**COPS4 (COP9 signalosome complex subunit 4) in Gallus gallus**

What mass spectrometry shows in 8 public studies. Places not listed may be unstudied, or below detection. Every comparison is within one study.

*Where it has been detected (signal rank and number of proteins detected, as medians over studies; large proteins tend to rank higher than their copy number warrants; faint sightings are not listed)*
DT40 cells: rank 610 of 5100 (2 studies, 500 to 710)
breast muscle: rank 390 of 1300 (1 study)
brain: rank 1100 of 6300 (1 study)
chondrogenic micromass culture: rank 1300 of 5900 (1 study)
midbrain: rank 1300 of 5800 (1 study)
liver: rank 2000 of 5300 (1 study)

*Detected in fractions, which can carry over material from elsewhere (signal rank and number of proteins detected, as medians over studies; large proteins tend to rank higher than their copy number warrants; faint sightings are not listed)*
pectoralis major muscle, sarcoplasmic reticulum: rank 440 of 1700 (1 study)
DT40 cells, chromatin: rank 1700 of 5700 (1 study)

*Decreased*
day 15 vs day 1 of chondrogenic culture — chondrogenic micromass cultures from chicken embryonic limb bud chondroprogenitor cells — 1.5-fold (n=3)
day 6 vs day 1 of chondrogenic culture — chondrogenic micromass cultures from chicken embryonic limb bud chondroprogenitor cells — 1.5-fold (n=3)